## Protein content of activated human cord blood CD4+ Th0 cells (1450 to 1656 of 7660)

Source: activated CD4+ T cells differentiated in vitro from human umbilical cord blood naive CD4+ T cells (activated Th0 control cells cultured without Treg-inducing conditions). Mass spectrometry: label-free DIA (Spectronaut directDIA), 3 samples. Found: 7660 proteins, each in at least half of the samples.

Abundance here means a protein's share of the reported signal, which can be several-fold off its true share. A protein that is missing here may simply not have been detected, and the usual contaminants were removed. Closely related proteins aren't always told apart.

| gene name | name | amount (ppm) |
| --- | --- | --- |
| VPS13C | Intermembrane lipid transfer protein VPS13C | 62 |
| COA6 | Cytochrome c oxidase assembly factor 6 homolog | 62 |
| UBA1 | Ubiquitin-like modifier-activating enzyme 1 | 62 |
| MRPS9 | Small ribosomal subunit protein uS9m | 62 |
| MARCHF5 | E3 ubiquitin-protein ligase MARCHF5 | 62 |
| DICER1 | Endoribonuclease Dicer | 62 |
| SEC11C | Signal peptidase complex catalytic subunit SEC11C | 62 |
| TRIP12 | E3 ubiquitin-protein ligase TRIP12 | 62 |
| PDK3 | [Pyruvate dehydrogenase (acetyl-transferring)] kinase isozyme 3, mitochondrial | 61 |
| LAMTOR4 | Ragulator complex protein LAMTOR4 | 61 |
| ABCF2 | ATP-binding cassette sub-family F member 2 | 61 |
| FASTKD2 | FAST kinase domain-containing protein 2, mitochondrial | 61 |
| ABHD12 | Lysophosphatidylserine lipase ABHD12 | 61 |
| SSR3 | Translocon-associated protein subunit gamma | 61 |
| HRAS | GTPase HRas | 61 |
| TMEM256 | Transmembrane protein 256 | 61 |
| PGD | 6-phosphogluconate dehydrogenase, decarboxylating | 61 |
| RBMXL1 | RNA binding motif protein, X-linked-like-1 | 61 |
| STX4 | Syntaxin-4 | 61 |
| ROMO1 | Reactive oxygen species modulator 1 | 60 |
| ARPC5 | Actin-related protein 2/3 complex subunit 5 | 60 |
| PSMC1 | 26S proteasome regulatory subunit 4 | 60 |
| BAZ2A | Bromodomain adjacent to zinc finger domain protein 2A | 60 |
| KAT6B | Histone acetyltransferase KAT6B | 60 |
| NSUN2 | RNA cytosine C(5)-methyltransferase NSUN2 | 60 |
| SELENOH | Selenoprotein H | 60 |
| CAD | Multifunctional protein CAD | 60 |
| TIMM21 | Mitochondrial import inner membrane translocase subunit Tim21 | 60 |
| SMC4 | Structural maintenance of chromosomes protein 4 | 60 |
| LAMP1 | Lysosome-associated membrane glycoprotein 1 | 60 |
| CELF1 | CUGBP Elav-like family member 1 | 60 |
| AP2A1 | AP-2 complex subunit alpha-1 | 60 |
| BANF1 | Barrier-to-autointegration factor | 60 |
| MTPAP | Poly(A) RNA polymerase, mitochondrial | 60 |
| MRPS7 | Small ribosomal subunit protein uS7m | 60 |
| NDUFB7 | NADH dehydrogenase [ubiquinone] 1 beta subcomplex subunit 7 | 60 |
| ALDH9A1 | 4-trimethylaminobutyraldehyde dehydrogenase | 60 |
| DMAP1 | DNA methyltransferase 1-associated protein 1 | 60 |
| IQGAP1 | Ras GTPase-activating-like protein IQGAP1 | 60 |
| SLC38A5 | Sodium-coupled neutral amino acid transporter 5 | 60 |
| MRPL16 | Large ribosomal subunit protein uL16m | 60 |
| XPC | DNA repair protein complementing XP-C cells | 59 |
| LSM7 | U6 snRNA-associated Sm-like protein LSm7 | 59 |
| UPF3B | Regulator of nonsense transcripts 3B | 59 |
| ZC3H18 | Zinc finger CCCH domain-containing protein 18 | 59 |
| HDLBP | Vigilin | 59 |
| GNL2 | Nucleolar GTP-binding protein 2 | 59 |
| SF3B5 | Splicing factor 3B subunit 5 | 59 |
| TMEM126A | Transmembrane protein 126A | 59 |
| SDHAF4 | Succinate dehydrogenase assembly factor 4, mitochondrial | 59 |
| NHERF1 | Na(+)/H(+) exchange regulatory cofactor NHE-RF1 | 59 |
| PSMA6 | Proteasome subunit alpha type-6 | 59 |
| MFF | Mitochondrial fission factor | 59 |
| RBM12B | RNA-binding protein 12B | 59 |
| CARS2 | Probable cysteine--tRNA ligase, mitochondrial | 59 |
| PARK7 | Parkinson disease protein 7 | 59 |
| IER3IP1 | Immediate early response 3-interacting protein 1 | 59 |
| BACC1 | BPTF-associated chromatin complex component 1 | 59 |
| CD2BP2 | CD2 antigen cytoplasmic tail-binding protein 2 | 59 |
| CNP | 2',3'-cyclic-nucleotide 3'-phosphodiesterase | 58 |
| CLK3 | Dual specificity protein kinase CLK3 | 58 |
| ZNF22 | Zinc finger protein 22 | 58 |
| CORO1C | Coronin-1C | 58 |
| PALS2 | Protein PALS2 | 58 |
| MRPL49 | Large ribosomal subunit protein mL49 | 58 |
| THOC5 | THO complex subunit 5 | 58 |
| DBNL | Drebrin-like protein | 58 |
| CTSD | Cathepsin D | 58 |
| FABP5 | Fatty acid-binding protein 5 | 58 |
| RBMX2 | RNA-binding motif protein, X-linked 2 | 58 |
| AK3 | GTP:AMP phosphotransferase AK3, mitochondrial | 58 |
| TARS2 | Threonine--tRNA ligase, mitochondrial | 58 |
| ELOVL5 | Very long chain fatty acid elongase 5 | 58 |
| FAM98B | Protein FAM98B | 58 |
| C11orf98 | Uncharacterized protein C11orf98 | 57 |
| SPTLC2 | Serine palmitoyltransferase 2 | 57 |
| BCS1L | Mitochondrial chaperone BCS1 | 57 |
| SLC16A1 | Monocarboxylate transporter 1 | 57 |
| STIM2 | Stromal interaction molecule 2 | 57 |
| GPAA1 | GPI-anchor transamidase component GPAA1 | 57 |
| RIOX1 | Ribosomal oxygenase 1 | 57 |
| RALA | Ras-related protein Ral-A | 57 |
| AIP | AH receptor-interacting protein | 57 |
| RFC3 | Replication factor C subunit 3 | 57 |
| LASP1 | LIM and SH3 domain protein 1 | 57 |
| STRN4 | Striatin-4 | 57 |
| RAD23B | UV excision repair protein RAD23 homolog B | 57 |
| GLE1 | mRNA export factor GLE1 | 57 |
| EIF3F | Eukaryotic translation initiation factor 3 subunit F | 57 |
| FGFR1OP2 | FGFR1 oncogene partner 2 | 57 |
| RDH10 | Retinol dehydrogenase 10 | 57 |
| NDUFS6 | NADH dehydrogenase [ubiquinone] iron-sulfur protein 6, mitochondrial | 57 |
| ACOX1 | Peroxisomal acyl-coenzyme A oxidase 1 | 57 |
| MRPL21 | Large ribosomal subunit protein bL21m | 57 |
| SLC43A3 | Equilibrative nucleobase transporter 1 | 56 |
| ETHE1 | Persulfide dioxygenase ETHE1, mitochondrial | 56 |
| HDHD5 | Haloacid dehalogenase-like hydrolase domain-containing 5 | 56 |
| NDUFS4 | NADH dehydrogenase [ubiquinone] iron-sulfur protein 4, mitochondrial | 56 |
| MYCBP | c-Myc-binding protein | 56 |
| COX7A2L | Cytochrome c oxidase subunit 7A2-like, mitochondrial | 56 |
| TCF7 | Transcription factor 7 | 56 |
| ATP2B1 | Plasma membrane calcium-transporting ATPase 1 | 56 |
| TERF2IP | Telomeric repeat-binding factor 2-interacting protein 1 | 56 |
| FAM120A | Constitutive coactivator of PPAR-gamma-like protein 1 | 56 |
| PEX11B | Peroxisomal membrane protein 11B | 56 |
| S100A4 | Protein S100-A4 | 56 |
| STRAP | Serine-threonine kinase receptor-associated protein | 56 |
| DHRS1 | Dehydrogenase/reductase SDR family member 1 | 56 |
| NFKB1 | Nuclear factor NF-kappa-B p105 subunit | 56 |
| ANXA5 | Annexin A5 | 56 |
| PHF2 | Lysine-specific demethylase PHF2 | 55 |
| SCAF1 | Splicing factor, arginine/serine-rich 19 | 55 |
| PRP4K | Serine/threonine-protein kinase PRP4 homolog | 55 |
| CTR9 | RNA polymerase-associated protein CTR9 homolog | 55 |
| ALDH6A1 | Methylmalonate-semialdehyde/malonate-semialdehyde dehydrogenase [acylating], mitochondrial | 55 |
| SRP54 | Signal recognition particle subunit SRP54 | 55 |
| CKAP5 | Cytoskeleton-associated protein 5 | 55 |
| MMUT | Methylmalonyl-CoA mutase, mitochondrial | 55 |
| CENPC | Centromere protein C | 55 |
| CPT1A | Carnitine O-palmitoyltransferase 1, liver isoform | 55 |
| POLR1A | DNA-directed RNA polymerase I subunit RPA1 | 55 |
| RNMT | mRNA cap guanine-N(7) methyltransferase | 55 |
| YIPF4 | Protein YIPF4 | 55 |
| RAD18 | E3 ubiquitin-protein ligase RAD18 | 55 |
| SLC35B2 | Adenosine 3'-phospho 5'-phosphosulfate transporter 1 | 55 |
| RPS19BP1 | Active regulator of SIRT1 | 55 |
| MRPL2 | Large ribosomal subunit protein uL2m | 55 |
| MPHOSPH8 | M-phase phosphoprotein 8 | 55 |
| KAT7 | Histone acetyltransferase KAT7 | 55 |
| NSD3 | Histone-lysine N-methyltransferase NSD3 | 55 |
| PDK1 | [Pyruvate dehydrogenase (acetyl-transferring)] kinase isozyme 1, mitochondrial | 55 |
| USO1 | General vesicular transport factor p115 | 55 |
| PHF14 | PHD finger protein 14 | 55 |
| PCYOX1L | Prenylcysteine oxidase 1-like | 55 |
| EIF4H | Eukaryotic translation initiation factor 4H | 55 |
| FDX1 | Adrenodoxin, mitochondrial | 55 |
| STAU1 | Double-stranded RNA-binding protein Staufen homolog 1 | 54 |
| COA7 | Cytochrome c oxidase assembly factor 7 | 54 |
| ADD1 | Alpha-adducin | 54 |
| MT-ND5 | NADH-ubiquinone oxidoreductase chain 5 | 54 |
| SMARCE1 | SWI/SNF-related matrix-associated actin-dependent regulator of chromatin subfamily E member 1 | 54 |
| CLPTM1L | Lipid scramblase CLPTM1L | 54 |
| SPN | Leukosialin | 54 |
| ABCE1 | ATP-binding cassette sub-family E member 1 | 54 |
| POLR1G | DNA-directed RNA polymerase I subunit RPA34 | 54 |
| ATP6AP1 | V-type proton ATPase subunit S1 | 54 |
| CSTB | Cystatin-B | 54 |
| SNAP23 | Synaptosomal-associated protein 23 | 54 |
| RPL36A | Large ribosomal subunit protein eL42 | 54 |
| QARS1 | Glutamine--tRNA ligase | 54 |
| M6PR | Cation-dependent mannose-6-phosphate receptor | 54 |
| SEPTIN9 | Septin-9 | 53 |
| SLC25A32 | Solute carrier family 25 member 32 | 53 |
| CFAP20 | Cilia- and flagella-associated protein 20 | 53 |
| HIBADH | 3-hydroxyisobutyrate dehydrogenase, mitochondrial | 53 |
| MRPS24 | Small ribosomal subunit protein uS3m | 53 |
| TFCP2 | Alpha-globin transcription factor CP2 | 53 |
| TP53BP1 | TP53-binding protein 1 | 53 |
| MRPL44 | Large ribosomal subunit protein mL44 | 53 |
| RBM5 | RNA-binding protein 5 | 53 |
| NVL | Nuclear valosin-containing protein-like | 53 |
| RBBP5 | Retinoblastoma-binding protein 5 | 53 |
| NOL9 | Polynucleotide 5'-hydroxyl-kinase NOL9 | 53 |
| VPS35 | Vacuolar protein sorting-associated protein 35 | 53 |
| ETF1 | Eukaryotic peptide chain release factor subunit 1 | 53 |
| KDSR | 3-ketodihydrosphingosine reductase | 53 |
| PDHX | Pyruvate dehydrogenase protein X component, mitochondrial | 53 |
| TRRAP | Transformation/transcription domain-associated protein | 53 |
| DDX31 | ATP-dependent DNA helicase DDX31 | 53 |
| ACADSB | Short/branched chain specific acyl-CoA dehydrogenase, mitochondrial | 53 |
| LUC7L2 | Putative RNA-binding protein Luc7-like 2 | 53 |
| STAG1 | Cohesin subunit SA-1 | 53 |
| DCXR | L-xylulose reductase | 53 |
| H1-0 | Histone H1.0 | 53 |
| PRKACB | cAMP-dependent protein kinase catalytic subunit beta | 53 |
| MYADM | Myeloid-associated differentiation marker | 53 |
| MRPS26 | Small ribosomal subunit protein mS26 | 53 |
| MYL6 | Myosin light polypeptide 6 | 53 |
| AUP1 | Lipid droplet-regulating VLDL assembly factor AUP1 | 52 |
| GNG2 | Guanine nucleotide-binding protein G(I)/G(S)/G(O) subunit gamma-2 | 52 |
| MRPL34 | Large ribosomal subunit protein bL34m | 52 |
| CHCHD5 | Coiled-coil-helix-coiled-coil-helix domain-containing protein 5 | 52 |
| PTPN6 | Tyrosine-protein phosphatase non-receptor type 6 | 52 |
| RHOT1 | Mitochondrial Rho GTPase 1 | 52 |
| EIF4B | Eukaryotic translation initiation factor 4B | 52 |
| MRPL28 | Large ribosomal subunit protein bL28m | 52 |
| OGT | UDP-N-acetylglucosamine--peptide N-acetylglucosaminyltransferase 110 kDa subunit | 52 |
| LNPK | Endoplasmic reticulum junction formation protein lunapark | 52 |
| ERAL1 | GTPase Era, mitochondrial | 52 |
| MRPS18A | Large ribosomal subunit protein mL66 | 52 |
| LEMD3 | Inner nuclear membrane protein Man1 | 52 |
| TP53I11 | Tumor protein p53-inducible protein 11 | 52 |
| MRPS15 | Small ribosomal subunit protein uS15m | 52 |
| POP1 | Ribonucleases P/MRP protein subunit POP1 | 52 |
| VPS26A | Vacuolar protein sorting-associated protein 26A | 52 |
| CSK | Tyrosine-protein kinase CSK | 52 |
| ADAM10 | Disintegrin and metalloproteinase domain-containing protein 10 | 51 |
| SUV39H1 | Histone-lysine N-methyltransferase SUV39H1 | 51 |
| SUGP2 | SURP and G-patch domain-containing protein 2 | 51 |
| HMGN2 | Non-histone chromosomal protein HMG-17 | 51 |
| PBXIP1 | Pre-B-cell leukemia transcription factor-interacting protein 1 | 51 |
| HMGCL | Hydroxymethylglutaryl-CoA lyase, mitochondrial | 51 |
| SLC27A4 | Long-chain fatty acid transport protein 4 | 51 |
| PUS1 | Pseudouridylate synthase 1 homolog | 51 |
| PARN | Poly(A)-specific ribonuclease PARN | 51 |
| DHX8 | ATP-dependent RNA helicase DHX8 | 51 |
| MAGOH | Protein mago nashi homolog | 51 |